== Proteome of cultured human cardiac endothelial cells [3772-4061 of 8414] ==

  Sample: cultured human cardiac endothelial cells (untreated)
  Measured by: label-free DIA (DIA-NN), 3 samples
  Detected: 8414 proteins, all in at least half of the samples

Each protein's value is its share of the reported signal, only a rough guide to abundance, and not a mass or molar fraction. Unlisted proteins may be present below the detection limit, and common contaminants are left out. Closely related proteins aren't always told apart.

3772. NIFK [21 ppm]
3773. GNG5 [21 ppm]
3774. PHAX [21 ppm]
3775. CCDC9 [21 ppm]
3776. SIRT2 [21 ppm]
3777. NCDN [21 ppm]
3778. GTF3C5 [21 ppm]
3779. RRP8 [21 ppm]
3780. SASH1 [21 ppm]
3781. CORO2B [21 ppm]
3782. SRR [21 ppm]
3783. CLASP2 [21 ppm]
3784. NFYB [21 ppm]
3785. UQCR10 [21 ppm]
3786. SMIM20 [21 ppm]
3787. PREB [21 ppm]
3788. MTMR9 [21 ppm]
3789. SLC11A2 [21 ppm]
3790. BORCS5 [21 ppm]
3791. SHE [21 ppm]
3792. SCOC [21 ppm]
3793. PIGK [21 ppm]
3794. PHAF1 [21 ppm]
3795. GATAD2A [21 ppm]
3796. MSH6 [21 ppm]
3797. KCTD5 [21 ppm]
3798. ZNF512 [21 ppm]
3799. TXNRD2 [21 ppm]
3800. EMP3 [21 ppm]
3801. TNFAIP2 [21 ppm]
3802. UTP14A [21 ppm]
3803. RIPK1 [21 ppm]
3804. FER [21 ppm]
3805. NTAN1 [21 ppm]
3806. SLC27A3 [21 ppm]
3807. CMTM3 [21 ppm]
3808. ABHD11 [21 ppm]
3809. ERG28 [21 ppm]
3810. SPRYD4 [21 ppm]
3811. AVEN [21 ppm]
3812. CWF19L1 [21 ppm]
3813. FLYWCH2 [21 ppm]
3814. MON2 [21 ppm]
3815. UTP20 [21 ppm]
3816. YTHDF1 [21 ppm]
3817. XRCC4 [21 ppm]
3818. ACOT8 [21 ppm]
3819. ERGIC2 [21 ppm]
3820. HDAC7 [21 ppm]
3821. CEACAM1 [21 ppm]
3822. CDK2 [21 ppm]
3823. STX6 [21 ppm]
3824. PARN [21 ppm]
3825. TK2 [21 ppm]
3826. WDR75 [21 ppm]
3827. SMARCB1 [21 ppm]
3828. CNOT10 [21 ppm]
3829. B4GALT7 [21 ppm]
3830. STAU2 [21 ppm]
3831. PPP4R2 [21 ppm]
3832. UBE3A [21 ppm]
3833. TRNT1 [21 ppm]
3834. CUTC [21 ppm]
3835. HAPLN3 [21 ppm]
3836. UBE2B [20 ppm]
3837. OAS3 [20 ppm]
3838. INPP5K [20 ppm]
3839. NARF [20 ppm]
3840. VIPAS39 [20 ppm]
3841. PPP2CA [20 ppm]
3842. FAM210B [20 ppm]
3843. SGTB [20 ppm]
3844. HMCN1 [20 ppm]
3845. TMT1A [20 ppm]
3846. SMYD3 [20 ppm]
3847. FAM171A2 [20 ppm]
3848. GASK1B [20 ppm]
3849. HBS1L [20 ppm]
3850. TTC28 [20 ppm]
3851. RPL26L1 [20 ppm]
3852. LYSMD2 [20 ppm]
3853. YIPF4 [20 ppm]
3854. SLC12A4 [20 ppm]
3855. YIPF3 [20 ppm]
3856. CHURC1 [20 ppm]
3857. SRPK2 [20 ppm]
3858. SLC38A10 [20 ppm]
3859. TBCC [20 ppm]
3860. MAIP1 [20 ppm]
3861. SCO2 [20 ppm]
3862. FAR1 [20 ppm]
3863. CC2D1A [20 ppm]
3864. LARS2 [20 ppm]
3865. RPTOR [20 ppm]
3866. TNS3 [20 ppm]
3867. MVD [20 ppm]
3868. LARP7 [20 ppm]
3869. ZMIZ2/ZMIZ1 [20 ppm]
3870. PRXL2B [20 ppm]
3871. ATL2 [20 ppm]
3872. ARHGAP31 [20 ppm]
3873. JMJD6 [20 ppm]
3874. AGO1 [20 ppm]
3875. RAB4B [20 ppm]
3876. SELENOM [20 ppm]
3877. SMARCE1 [20 ppm]
3878. NELFB [20 ppm]
3879. SDSL [20 ppm]
3880. TCAF1 [20 ppm]
3881. SARS2 [20 ppm]
3882. LYAR [20 ppm]
3883. ERCC4 [20 ppm]
3884. RNF14 [20 ppm]
3885. PHLDB2 [20 ppm]
3886. COA7 [20 ppm]
3887. AGPAT3 [20 ppm]
3888. YTHDC1 [20 ppm]
3889. PLRG1 [20 ppm]
3890. TGFBI [20 ppm]
3891. ZC3HC1 [20 ppm]
3892. RPAP3 [20 ppm]
3893. ATPAF2 [20 ppm]
3894. PACS2 [20 ppm]
3895. TOR1B [20 ppm]
3896. PYGM [20 ppm]
3897. SUPT5H [20 ppm]
3898. TGFBRAP1 [20 ppm]
3899. STAT5B [20 ppm]
3900. GPRC5A [20 ppm]
3901. GNAI1 [20 ppm]
3902. ZNF622 [20 ppm]
3903. RICTOR [20 ppm]
3904. ARGLU1 [20 ppm]
3905. STK11IP [20 ppm]
3906. GRAP [20 ppm]
3907. SMG9 [20 ppm]
3908. TNIK [20 ppm]
3909. SELENOK [20 ppm]
3910. ITFG1 [20 ppm]
3911. PPP2R5A [20 ppm]
3912. TMEM104 [20 ppm]
3913. MRPL57 [20 ppm]
3914. GPHN [20 ppm]
3915. QRICH1 [20 ppm]
3916. SPAG7 [20 ppm]
3917. TLCD3A [20 ppm]
3918. DPAGT1 [20 ppm]
3919. CLPB [19 ppm]
3920. CHD2 [19 ppm]
3921. SERINC1 [19 ppm]
3922. HECW2 [19 ppm]
3923. ATP2C1 [19 ppm]
3924. SHROOM2 [19 ppm]
3925. ABRAXAS2 [19 ppm]
3926. PSMB9 [19 ppm]
3927. RETREG2 [19 ppm]
3928. OS9 [19 ppm]
3929. TUBGCP4 [19 ppm]
3930. NOC4L [19 ppm]
3931. CHCHD4 [19 ppm]
3932. FBXO22 [19 ppm]
3933. ELP1 [19 ppm]
3934. Mgu [19 ppm]
3935. MARK2 [19 ppm]
3936. ARMC8 [19 ppm]
3937. COBLL1 [19 ppm]
3938. TTI1 [19 ppm]
3939. RB1 [19 ppm]
3940. HMGCS1 [19 ppm]
3941. PPP1R9B [19 ppm]
3942. ACY1 [19 ppm]
3943. EXOSC7 [19 ppm]
3944. NAA20 [19 ppm]
3945. ARMCX1 [19 ppm]
3946. CREB1 [19 ppm]
3947. PPIL4 [19 ppm]
3948. ACSS2 [19 ppm]
3949. NDUFC1 [19 ppm]
3950. GADD45GIP1 [19 ppm]
3951. DCBLD1 [19 ppm]
3952. DDR2 [19 ppm]
3953. BMP2K [19 ppm]
3954. ZCCHC8 [19 ppm]
3955. FMR1 [19 ppm]
3956. ITSN2 [19 ppm]
3957. SHTN1 [19 ppm]
3958. POLR1G [19 ppm]
3959. TCF4 [19 ppm]
3960. NXT2/NXT1 [19 ppm]
3961. CAMK2B/CAMK2G [19 ppm]
3962. NPM3 [19 ppm]
3963. TCEAL1 [19 ppm]
3964. SLC25A15 [19 ppm]
3965. TRAPPC8 [19 ppm]
3966. APOL1 [19 ppm]
3967. FNTB [19 ppm]
3968. NEDD4 [19 ppm]
3969. SUN1 [19 ppm]
3970. UBXN6 [19 ppm]
3971. SHPK [19 ppm]
3972. ADGRL2 [19 ppm]
3973. CMC2 [19 ppm]
3974. PEX19 [19 ppm]
3975. DHCR24 [19 ppm]
3976. PRKACB [19 ppm]
3977. ME3 [19 ppm]
3978. PTRH1 [19 ppm]
3979. CNOT11 [19 ppm]
3980. BIRC6 [19 ppm]
3981. NFYC [19 ppm]
3982. PPP1R13B [19 ppm]
3983. SLC66A3 [19 ppm]
3984. DCAF13 [19 ppm]
3985. ATG13 [19 ppm]
3986. IPO11 [19 ppm]
3987. RING1 [19 ppm]
3988. NFKBIE [19 ppm]
3989. VASH1 [19 ppm]
3990. CCDC134 [19 ppm]
3991. NCOA6 [19 ppm]
3992. ASRGL1 [19 ppm]
3993. CYP20A1 [19 ppm]
3994. BCS1L [19 ppm]
3995. TIMP1 [19 ppm]
3996. AQR [19 ppm]
3997. SNX29 [19 ppm]
3998. XPO4 [19 ppm]
3999. ABCC4 [19 ppm]
4000. SRRM1 [19 ppm]
4001. SURF6 [19 ppm]
4002. LTN1 [19 ppm]
4003. TRIM4 [19 ppm]
4004. FAM118B [19 ppm]
4005. TELO2 [19 ppm]
4006. AMDHD2 [19 ppm]
4007. SMG1 [19 ppm]
4008. UBA5 [19 ppm]
4009. POLR2M [19 ppm]
4010. GPAA1 [19 ppm]
4011. BORCS6 [19 ppm]
4012. TMEM35A [19 ppm]
4013. USE1 [19 ppm]
4014. TAP2 [19 ppm]
4015. WASHC2A/WASHC2C [19 ppm]
4016. RMC1 [19 ppm]
4017. RMND1 [19 ppm]
4018. EEFSEC [19 ppm]
4019. RPRD1A [19 ppm]
4020. PPIP5K2 [19 ppm]
4021. ARHGAP24 [19 ppm]
4022. EPHB2 [19 ppm]
4023. TMPO [19 ppm]
4024. GPR107 [19 ppm]
4025. NFKB2 [18 ppm]
4026. TBC1D17 [18 ppm]
4027. PPP1R21 [18 ppm]
4028. STAMBP [18 ppm]
4029. QSOX1 [18 ppm]
4030. AATF [18 ppm]
4031. ADAMTSL1 [18 ppm]
4032. RRP15 [18 ppm]
4033. LRP10 [18 ppm]
4034. DDX50 [18 ppm]
4035. KLHL9/KLHL13 [18 ppm]
4036. NCOA1 [18 ppm]
4037. RBM27 [18 ppm]
4038. ST6GALNAC3 [18 ppm]
4039. DENND4C [18 ppm]
4040. CDC16 [18 ppm]
4041. WDR70 [18 ppm]
4042. PCNT [18 ppm]
4043. STAT2 [18 ppm]
4044. CASP1 [18 ppm]
4045. SAAL1 [18 ppm]
4046. RFC5 [18 ppm]
4047. DDX19B [18 ppm]
4048. PPIG [18 ppm]
4049. PC [18 ppm]
4050. ITPRIP [18 ppm]
4051. CRTC1 [18 ppm]
4052. EVI5 [18 ppm]
4053. C1D [18 ppm]
4054. LSM14B [18 ppm]
4055. ALDH1A3 [18 ppm]
4056. EIF2D [18 ppm]
4057. ENPP4 [18 ppm]
4058. CHAMP1 [18 ppm]
4059. C1orf50 [18 ppm]
4060. MYO18A [18 ppm]
4061. KIDINS220 [18 ppm]